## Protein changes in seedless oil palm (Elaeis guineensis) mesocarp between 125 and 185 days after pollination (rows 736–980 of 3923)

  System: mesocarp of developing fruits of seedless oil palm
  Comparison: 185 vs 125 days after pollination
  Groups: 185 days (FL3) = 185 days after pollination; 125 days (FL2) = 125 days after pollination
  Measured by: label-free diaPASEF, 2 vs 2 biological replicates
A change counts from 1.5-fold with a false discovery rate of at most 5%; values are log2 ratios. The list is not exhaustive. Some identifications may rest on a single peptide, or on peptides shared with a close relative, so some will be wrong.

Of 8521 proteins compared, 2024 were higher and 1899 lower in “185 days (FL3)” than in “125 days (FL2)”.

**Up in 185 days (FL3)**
Id	Description	Log2 ratio	Same direction in
ncbi_105044712	XP_010920999.1 LIMR family protein Os06g0128200	+2.2	2/2
ncbi_105052745	XP_010931983.1 protein RETICULATA-RELATED 4, chloroplastic	+2.2	2/2
ncbi_105056603	XP_010937159.1 malate dehydrogenase, chloroplastic	+2.2	2/2
ncbi_105058759	XP_010940096.1 protein RER1B	+2.2	2/2
ncbi_105058113	XP_010939216.1 alpha-1,4 glucan phosphorylase L isozyme, chloroplastic/amyloplastic isoform X1	+2.2	2/2
ncbi_105056792	XP_010937405.1 protein EXORDIUM-like 2	+2.1	2/2
ncbi_105055642	XP_010935846.1 probable anion transporter 4, chloroplastic isoform X1	+2.1	2/2
ncbi_105052978	XP_019708677.1 uncharacterized protein LOC105052978	+2.1	2/2
ncbi_105052977	XP_010932271.1 uncharacterized protein LOC105052977	+2.1	2/2
ncbi_105048874		+2.1	2/2
ncbi_105036736	XP_010910778.1 uncharacterized protein LOC105036736	+2.1	2/2
ncbi_105058030	XP_010939098.1 protein TRIGALACTOSYLDIACYLGLYCEROL 5, chloroplastic	+2.1	2/2
ncbi_105033050	XP_010906000.1 arogenate dehydrogenase 2, chloroplastic	+2.1	2/2
ncbi_105053546	XP_010933057.1 uncharacterized protein LOC105053546 isoform X1	+2.1	2/2
ncbi_105043414	XP_010919249.1 RHOMBOID-like protein 2	+2.1	2/2
ncbi_105033046	XP_010905995.1 glucan endo-1,3-beta-glucosidase 14 isoform X1	+2.1	2/2
ncbi_105043770	XP_010919765.1 protein RMD5 homolog	+2.1	2/2
ncbi_105039217	XP_010913629.1 protein PGR	+2.1	2/2
ncbi_105046819	XP_010923851.2 LOW QUALITY PROTEIN: threonine synthase, chloroplastic-like	+2.1	2/2
ncbi_105060935	XP_010943127.1 tuliposide A-converting enzyme 2, chloroplastic-like	+2.1	2/2
ncbi_105060829	XP_029116469.1 pectin acetylesterase 8 isoform X1	+2.1	2/2
ncbi_105032462	XP_010905218.2 F-box protein At1g55000	+2.1	2/2
ncbi_105039690	XP_010914244.1 cytochrome P450 97B2, chloroplastic	+2.1	2/2
ncbi_105051959	XP_010930922.1 PTI1-like tyrosine-protein kinase 3	+2.1	2/2
ncbi_105054086	XP_010933793.1 ATPase family AAA domain-containing protein 1	+2.1	2/2
ncbi_105044585	XP_010920822.1 glutamate--cysteine ligase, chloroplastic isoform X1	+2.1	2/2
ncbi_105060664	XP_019701402.1 UDP-glycosyltransferase TURAN isoform X1	+2.1	2/2
ncbi_105045562	XP_010922197.1 protein RETICULATA-RELATED 4, chloroplastic	+2.1	2/2
ncbi_105056938	XP_010937626.1 glucan endo-1,3-beta-glucosidase	+2.1	2/2
ncbi_105055047	XP_010935046.1 ER lumen protein-retaining receptor erd-2.2	+2.1	2/2
ncbi_105043721	XP_010919688.1 cationic amino acid transporter 9, chloroplastic	+2.1	2/2
ncbi_105047311	XP_010924487.1 inorganic pyrophosphatase 2	+2.1	2/2
ncbi_105053055	XP_010932370.1 3-oxoacyl-[acyl-carrier-protein] synthase II, chloroplastic isoform X1	+2.1	2/2
ncbi_105058893	XP_010940257.1 glutathione S-transferase F12	+2.1	2/2
ncbi_105052375	XP_010931462.1 NADH--cytochrome b5 reductase 1	+2.1	2/2
ncbi_105043204	XP_010918964.1 beta-amylase 1, chloroplastic	+2.0	2/2
ncbi_105059032	XP_010940465.1 FT-interacting protein 7	+2.0	2/2
ncbi_105036081	XP_010910123.1 uncharacterized protein LOC105036081	+2.0	2/2
ncbi_105041644	XP_010916915.1 acetyl-CoA carboxylase 1	+2.0	2/2
ncbi_105036468	XP_010910536.1 monooxygenase 2	+2.0	2/2
ncbi_105043243	XP_010919015.1 1-acyl-sn-glycerol-3-phosphate acyltransferase 1, chloroplastic	+2.0	2/2
ncbi_105041952	XP_010917328.1 peptidyl-tRNA hydrolase 2, mitochondrial	+2.0	2/2
ncbi_105042198	XP_010917619.1 perakine reductase	+2.0	2/2
ncbi_105045989	XP_010922755.1 protein FATTY ACID EXPORT 3, chloroplastic	+2.0	2/2
ncbi_105042587	XP_010918176.1 UPF0548 protein At2g17695 isoform X1	+2.0	2/2
ncbi_105046456	XP_010923356.1 probable homogentisate phytyltransferase 2, chloroplastic	+2.0	2/2
ncbi_105050145	XP_029121955.1 CBS domain-containing protein CBSX1, chloroplastic isoform X1	+2.0	2/2
ncbi_105056179	XP_029123702.1 phosphatidylinositol transfer protein CSR1 isoform X1	+2.0	2/2
ncbi_105055917	XP_010936248.1 sucrose transport protein SUT2	+2.0	2/2
ncbi_105034517	XP_019702572.1 exportin-7	+2.0	2/2
ncbi_105041175	XP_010916334.1 ABC transporter G family member 7	+2.0	2/2
ncbi_105033262	XP_010906286.1 calcium-transporting ATPase 10, plasma membrane-type isoform X1	+2.0	2/2
ncbi_105033301	XP_010906341.1 protein RER1B	+2.0	2/2
ncbi_105054970	XP_010934940.1 putative septum site-determining protein minD homolog, chloroplastic	+2.0	2/2
ncbi_105040514	XP_010915371.1 profilin	+2.0	2/2
ncbi_105060907	XP_010943073.1 bZIP transcription factor 46 isoform X1	+2.0	2/2
ncbi_105032748	XP_010905592.1 receptor-like protein kinase THESEUS 1	+2.0	2/2
ncbi_105057778	XP_010938774.1 basic 7S globulin	+2.0	2/2
ncbi_105053607	XP_029123017.1 3-ketoacyl-CoA thiolase 2, peroxisomal isoform X1	+2.0	2/2
ncbi_105058225	XP_010939394.1 uncharacterized protein LOC105058225	+2.0	2/2
ncbi_105033352	XP_019702175.1 cysteine proteinase inhibitor 12	+2.0	2/2

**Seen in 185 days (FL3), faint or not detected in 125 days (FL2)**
Gene or accession	Description	Replicates detected
ncbi_105040367	XP_010915157.1 acidic endochitinase	2/2
ncbi_105058131	XP_010939244.1 cysteine synthase 2 isoform X1	2/2
ncbi_105055284	XP_010935363.1 sucrose synthase 7	2/2
ncbi_105057793	XP_010938793.1 GDSL esterase/lipase At1g54790	2/2
ncbi_105049152	XP_019707276.1 berberine bridge enzyme-like 18	2/2
ncbi_105032031	XP_010904665.1 protein app1	2/2
ncbi_105050935	XP_010929469.1 5'-adenylylsulfate reductase 1, chloroplastic	2/2
ncbi_105042624	XP_010918208.1 L-ascorbate oxidase homolog	2/2
ncbi_105054206	XP_010933965.1 probable serine/threonine-protein kinase At1g01540 isoform X1	2/2
ncbi_105040132	XP_010914827.1 phytochrome A isoform X1	2/2
ncbi_105054801	XP_010934697.1 ABC transporter B family member 19-like	2/2
ncbi_105038149	XP_019703477.1 extensin-2	2/2
ncbi_105055840	XP_010936142.1 glycosyltransferase BC10	2/2
ncbi_105045543	XP_010922172.1 nicotinamide adenine dinucleotide transporter 1, chloroplastic isoform X1	2/2
ncbi_105052938	XP_010932224.1 probable cinnamyl alcohol dehydrogenase 1	2/2
ncbi_105039259	XP_010913649.1 4-coumarate--CoA ligase 2	2/2
ncbi_105035107	XP_010908825.1 1-aminocyclopropane-1-carboxylate oxidase	2/2
ncbi_105046351	XP_010923217.1 protein YIPF1 homolog	2/2
ncbi_105038797	XP_010913001.1 probable metal-nicotianamine transporter YSL6	2/2
ncbi_105044442	XP_010920641.1 cysteine-rich repeat secretory protein 55	2/2
ncbi_105040021	XP_010914696.1 uncharacterized protein LOC105040021 isoform X1	2/2
ncbi_105038940	XP_029118534.1 pirin-like protein isoform X1	2/2
ncbi_105047151	XP_019707035.1 carbonic anhydrase, chloroplastic	2/2
ncbi_105057333	XP_010938230.1 calcium-binding protein CP1	2/2
ncbi_105032602	XP_010905390.1 protein STRUBBELIG-RECEPTOR FAMILY 3 isoform X1	2/2
ncbi_105061240	XP_010943529.1 uncharacterized protein LOC105061240	2/2
ncbi_105039141	XP_010913461.1 metalloendoproteinase 2-MMP-like	2/2
ncbi_105037551	XP_010911501.2 dynamin-related protein 4C	2/2
ncbi_105058440	XP_010939684.1 phospho-2-dehydro-3-deoxyheptonate aldolase 1, chloroplastic	2/2
ncbi_105042163	XP_029119607.1 phospholipid-transporting ATPase 3	2/2
ncbi_105035613	XP_010909520.1 UPF0183 protein At3g51130 isoform X1	2/2
ncbi_105038305	XP_010912371.1 NDR1/HIN1-like protein 10	2/2
ncbi_105042201	XP_010917623.1 protein SPIRRIG isoform X1	2/2
ncbi_105033876	XP_010907143.1 purple acid phosphatase 22	2/2
ncbi_105049267	XP_019707364.1 cycloartenol synthase	2/2
ncbi_105052201	XP_029122613.1 uncharacterized protein LOC105052201 isoform X1	2/2
ncbi_105050819	XP_010929292.1 protein STAR1 isoform X1	2/2
ncbi_105042391	XP_010917875.1 uncharacterized protein LOC105042391	2/2
ncbi_105059263	XP_010940798.1 uncharacterized protein LOC105059263	2/2
ncbi_105035236	XP_010909019.1 leucine-rich repeat protein 1	2/2
ncbi_105059609	XP_010941280.1 ER lumen protein-retaining receptor erd-2.2	2/2
ncbi_105059870	XP_010941672.1 plastid division protein PDV2	2/2
ncbi_105035293	XP_010909118.1 chromatin-remodeling ATPase INO80	2/2
ncbi_105037552	XP_010911502.1 geraniol 8-hydroxylase	2/2
ncbi_105038353	XP_010912442.1 abscisic stress-ripening protein 5	2/2
ncbi_105060568	XP_010942640.1 glutathione transferase GST 23	2/2
ncbi_105033821	XP_010907052.1 CASP-like protein 2B1	2/2
ncbi_105040671	XP_010915620.2 protein trichome birefringence-like 38	2/2
ncbi_105041945	XP_010917321.1 uncharacterized protein LOC105041945 isoform X1	2/2
ncbi_105050467	XP_010928799.1 jacalin-related lectin 19	2/2
ncbi_105050970	XP_010929506.2 potassium transporter 5	2/2
ncbi_105046526	XP_010923436.1 calcium-dependent protein kinase 20 isoform X1	2/2
ncbi_105048681	XP_010926379.1 uncharacterized protein LOC105048681 isoform X1	2/2
ncbi_105047235	XP_010924379.1 CDP-diacylglycerol--serine O-phosphatidyltransferase 1 isoform X1	2/2
ncbi_105031993	XP_010904613.1 uncharacterized protein LOC105031993	2/2
ncbi_105032461	XP_010905216.1 vacuole membrane protein KMS1	2/2
ncbi_105057223	XP_010938044.1 hyaluronan mediated motility receptor	2/2
ncbi_105042120	XP_010917525.2 ribonucleoside-diphosphate reductase small chain	2/2
ncbi_105041679	XP_010916973.1 15-cis-phytoene desaturase, chloroplastic/chromoplastic	2/2
ncbi_105048708	XP_010926427.1 uncharacterized protein LOC105048708 isoform X1	2/2
ncbi_105045936	XP_010922682.1 ADP,ATP carrier protein ER-ANT1	2/2

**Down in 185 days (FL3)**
Id	Protein	Log2 ratio	Same direction in
ncbi_105042571	XP_010918156.1 serine/arginine-rich splicing factor SR45a isoform X1	-2.0	2/2
ncbi_105057289	XP_010938162.1 S-adenosylmethionine synthase	-2.0	2/2
ncbi_105058573	XP_010939838.1 uncharacterized protein At5g39570	-2.0	2/2
ncbi_105038599	XP_029118427.1 2-alkenal reductase (NADP(+)-dependent)	-2.0	2/2
ncbi_105035990	XP_010910018.1 uncharacterized protein LOC105035990	-2.0	2/2
ncbi_105043752	XP_010919739.1 RGG repeats nuclear RNA binding protein A isoform X1	-2.0	2/2
ncbi_105051382	XP_010930104.1 protein DETOXIFICATION 40 isoform X1	-2.0	2/2
ncbi_105042017	XP_010917421.1 17.4 kDa class III heat shock protein	-2.0	2/2
ncbi_105037015	XP_010911022.1 histone H1	-2.0	2/2
ncbi_105045502	XP_010922102.1 SNF1-related protein kinase regulatory subunit beta-1 isoform X1	-1.9	2/2
ncbi_105041929	XP_019704943.1 serine/threonine-protein kinase SAPK2 isoform X1	-1.9	2/2
ncbi_105036044	XP_010910081.1 defensin Ec-AMP-D2	-1.9	2/2
ncbi_105054818	XP_010934712.1 uncharacterized protein LOC105054818 isoform X1	-1.9	2/2
ncbi_105054863	XP_010934792.1 uncharacterized protein LOC105054863	-1.9	2/2
ncbi_105048609	XP_010926263.1 probable protein phosphatase 2C BIPP2C1	-1.9	2/2
ncbi_105042757	XP_010918371.1 nascent polypeptide-associated complex subunit beta isoform X1	-1.9	2/2
ncbi_105037086	XP_010911091.2 protein SGT1 homolog	-1.9	2/2
ncbi_105037991	XP_019703487.1 glycine-rich RNA-binding protein RZ1A	-1.9	2/2
ncbi_105049378	XP_010927301.1 RNA-binding protein 38	-1.9	2/2
ncbi_105058997	NP_001306846.1 stem-specific protein TSJT1-like	-1.9	2/2
ncbi_105051091	XP_019708292.1 LOW QUALITY PROTEIN: trihelix transcription factor ASR3-like	-1.9	2/2
ncbi_105032121	XP_010904780.1 uncharacterized GPI-anchored protein At4g28100	-1.9	2/2
ncbi_105036097	XP_010910140.1 magnesium-protoporphyrin IX monomethyl ester [oxidative] cyclase, chloroplastic isoform X1	-1.9	2/2
ncbi_105037477	XP_010911436.1 binding partner of ACD11 1	-1.9	2/2
ncbi_105060172	XP_010942082.1 ABC transporter C family member 13 isoform X1	-1.9	2/2
ncbi_105041273	XP_010916468.1 leucine-rich repeat extensin-like protein 2	-1.9	2/2
ncbi_105044951	XP_010921359.1 polygalacturonase At1g48100	-1.9	2/2
ncbi_105047739	XP_010925097.1 protein MLN51 homolog isoform X1	-1.9	2/2
ncbi_105049604	XP_029122472.1 G-type lectin S-receptor-like serine/threonine-protein kinase LECRK3 isoform X1	-1.9	2/2
ncbi_105057098	XP_010937855.1 zinc finger CCCH domain-containing protein 33	-1.9	2/2
ncbi_105051501	XP_010930285.1 integrin-linked protein kinase 1 isoform X1	-1.9	2/2
ncbi_105049672	XP_010927707.1 ribulose-phosphate 3-epimerase, cytoplasmic isoform	-1.9	2/2
ncbi_105032641	XP_010905438.1 nitrate regulatory gene2 protein	-1.8	2/2
ncbi_105048762	XP_010926507.1 non-specific lipid-transfer protein 2	-1.8	2/2
ncbi_105059944	XP_010941777.1 superoxide dismutase	-1.8	2/2
ncbi_105039526	XP_019703750.1 cinnamoyl-CoA reductase 1-like	-1.8	2/2
ncbi_105048284	XP_010925859.1 peptide deformylase 1B, chloroplastic	-1.8	2/2
ncbi_105052292	XP_010931363.1 cysteine-rich receptor-like protein kinase 15	-1.8	2/2
ncbi_105046427	XP_010923309.1 costars family protein	-1.8	2/2
ncbi_105058100	XP_010939194.1 protein SPIRAL1-like 3	-1.8	2/2
ncbi_105035980	XP_019703062.1 uncharacterized protein LOC105035980	-1.8	2/2
ncbi_105044486	XP_010920706.1 psbP-like protein 1, chloroplastic isoform X1	-1.8	2/2
ncbi_105049260	XP_010927156.1 SUMO-conjugating enzyme SCE1	-1.8	2/2
ncbi_105048050	XP_010925542.2 protease Do-like 1, chloroplastic	-1.8	2/2
ncbi_105035528	XP_019702918.2 G-type lectin S-receptor-like serine/threonine-protein kinase LECRK2	-1.8	2/2
ncbi_105041527	XP_010916783.1 histone H3-like centromeric protein CSE4	-1.8	2/2
ncbi_105038201	XP_010912228.1 histone deacetylase HDT2	-1.8	2/2
ncbi_105049829	XP_010927893.1 calreticulin-3	-1.8	2/2
ncbi_105059518	XP_010941144.1 uncharacterized protein LOC105059518 isoform X1	-1.8	2/2
ncbi_105037786	XP_010911712.2 beta-galactosidase 6	-1.8	2/2
ncbi_105047475	XP_010924708.1 LOW QUALITY PROTEIN: gamma-glutamyl hydrolase 2	-1.8	2/2
ncbi_105055149	XP_010935193.1 mavicyanin	-1.8	2/2
ncbi_105061041	XP_010943275.1 UBP1-associated protein 2A	-1.8	2/2
ncbi_105050155	XP_019708079.1 oryzain alpha chain isoform X1	-1.8	2/2
ncbi_105039197	XP_010913574.1 U4/U6 small nuclear ribonucleoprotein Prp31 homolog	-1.8	2/2
ncbi_105036140	XP_019703112.1 double-stranded RNA-binding protein 1 isoform X1	-1.8	2/2
ncbi_105049715	XP_010927753.1 transcription factor TCP20	-1.8	2/2
ncbi_105055914	XP_010936242.1 uncharacterized protein LOC105055914	-1.8	2/2
ncbi_105040884	XP_010915925.1 plasma membrane-associated cation-binding protein 1	-1.8	2/2
ncbi_105057473	XP_019710357.1 mitochondrial zinc maintenance protein 1, mitochondrial	-1.8	2/2
ncbi_105058142	XP_010939264.1 acidic leucine-rich nuclear phosphoprotein 32-related protein 1	-1.8	2/2
ncbi_105056475	XP_010936991.1 uncharacterized protein LOC105056475	-1.8	2/2

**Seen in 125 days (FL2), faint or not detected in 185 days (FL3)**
Id	Description	Replicates detected
ncbi_105047666	XP_010925002.1 phospholipase A1-II 5	2/2
ncbi_105045047	XP_010921509.1 universal stress protein PHOS32	2/2
ncbi_105044894	XP_010921272.1 zinc finger CCCH domain-containing protein 53 isoform X1	2/2
ncbi_105040219	XP_019704425.1 uncharacterized protein LOC105040219	2/2
ncbi_105047236	XP_010924360.1 uncharacterized protein ycf23 isoform X1	2/2
ncbi_105056101	XP_010936484.1 histone deacetylase 5 isoform X1	2/2
ncbi_105032505	XP_010905263.1 probable esterase D14L	2/2
ncbi_105051995	XP_029122533.1 LOW QUALITY PROTEIN: bZIP transcription factor 12-like	2/2
ncbi_105046265	XP_010923108.1 uncharacterized protein LOC105046265	2/2
ncbi_105036475	XP_019703188.1 beta-glucosidase 13-like	2/2
ncbi_105049953	XP_010928066.1 25S rRNA (cytosine-C(5))-methyltransferase nop2	2/2
ncbi_105050023	XP_010928166.1 peroxisome biogenesis protein 5	2/2
ncbi_105037109	XP_010911113.2 beta-glucosidase 12	2/2
ncbi_105053920	XP_010933561.1 light-harvesting complex-like protein 3 isotype 1, chloroplastic	2/2
ncbi_105048323	XP_010925912.1 activating signal cointegrator 1 complex subunit 1 isoform X1	2/2
ncbi_105055912	XP_010936238.1 malate dehydrogenase, glyoxysomal isoform X1	2/2
ncbi_105044648	XP_010920918.1 probable beta-1,4-xylosyltransferase IRX9 isoform X1	2/2
ncbi_105039980	XP_010914637.1 uncharacterized protein LOC105039980	2/2
ncbi_105051106	XP_010929701.1 uncharacterized protein LOC105051106	2/2
ncbi_105042454	XP_010917980.1 filament-like plant protein 4	2/2
ncbi_105059292	XP_019711065.1 serine/arginine-rich splicing factor SR34A isoform X1	2/2
ncbi_105055124	XP_010935150.1 peroxidase 64	2/2
ncbi_105032932	XP_010905831.1 basic blue protein	2/2
ncbi_105041935	XP_010917312.1 small heat shock protein, chloroplastic	2/2
ncbi_105061124	XP_010943386.1 protein METHYLENE BLUE SENSITIVITY 1	2/2
ncbi_105035879	XP_019703032.1 cytochrome P450 71A1-like	2/2
ncbi_105055032	XP_010935030.1 WEB family protein At3g02930, chloroplastic	2/2
ncbi_105059482	XP_029118734.1 fe-S cluster assembly factor HCF101, chloroplastic isoform X1	2/2
ncbi_105045776	XP_010922477.2 BTB/POZ domain-containing protein At5g60050	2/2
ncbi_105047140	XP_010924251.1 protein farnesyltransferase subunit beta	2/2
ncbi_105044384	XP_029120222.1 uncharacterized protein LOC105044384	2/2
ncbi_105058418	XP_010939647.1 cryptochrome-1	2/2
ncbi_105038475	XP_010912581.1 protein disulfide-isomerase	2/2
ncbi_105038370	XP_010912467.1 uncharacterized protein LOC105038370	2/2
ncbi_105048709		2/2
ncbi_105038096	XP_019703044.1 ABSCISIC ACID-INSENSITIVE 5-like protein 2 isoform X1	2/2
ncbi_105055852	XP_010936160.1 lecithin-cholesterol acyltransferase-like 1	2/2
ncbi_105054017	XP_010933688.1 14 kDa proline-rich protein DC2.15-like	2/2
ncbi_105046528	XP_010923439.2 zinc finger CCCH domain-containing protein 24	2/2
ncbi_105042576	XP_010918163.1 glutathione S-transferase F11	2/2
ncbi_105041381	XP_010916645.1 probable carboxylesterase 2	2/2
ncbi_105039701	XP_029118724.1 protein SUPPRESSOR OF FRI 4 isoform X1	2/2
ncbi_105050200	XP_010928432.1 uncharacterized protein LOC105050200	2/2
ncbi_105032700	XP_010905518.1 indole-3-acetic acid-amido synthetase GH3.10	2/2
ncbi_105041080	XP_010916178.1 HMG-Y-related protein A	2/2
ncbi_105058407	XP_010939633.1 uncharacterized protein LOC105058407	2/2
ncbi_105051258	XP_010929907.1 fatty-acid-binding protein 1	2/2
ncbi_105060629	XP_010942717.1 late embryogenesis abundant protein At5g17165 isoform X1	2/2
ncbi_105050020	XP_010928162.1 probable protein phosphatase 2C 66	2/2
ncbi_105061070	XP_029116426.1 cilia- and flagella-associated protein 251	2/2
ncbi_105040197	XP_019704613.1 LOW QUALITY PROTEIN: cytochrome c oxidase subunit 5b-2, mitochondrial	2/2
ncbi_105059185	XP_010940718.1 protein PROTON GRADIENT REGULATION 5, chloroplastic	2/2
ncbi_105053038	XP_010932340.1 cell division control protein 48 homolog B isoform X1	2/2
ncbi_105061398	XP_010943722.1 uncharacterized protein LOC105061398	2/2
ncbi_105039193	XP_010913565.1 uncharacterized protein LOC105039193 isoform X1	2/2
ncbi_105038432	XP_010912546.1 uncharacterized protein LOC105038432	2/2
ncbi_105039920	XP_029118792.1 zinc finger matrin-type protein 2 isoform X1	2/2
ncbi_105045539	XP_010922155.1 protein STRICTOSIDINE SYNTHASE-LIKE 10	2/2
ncbi_105053710	XP_010933269.1 uncharacterized protein LOC105053710	2/2
ncbi_105054603	XP_019709752.1 E3 ubiquitin ligase BIG BROTHER-related isoform X1	2/2
ncbi_105046254	XP_010923090.1 uncharacterized protein LOC105046254	2/2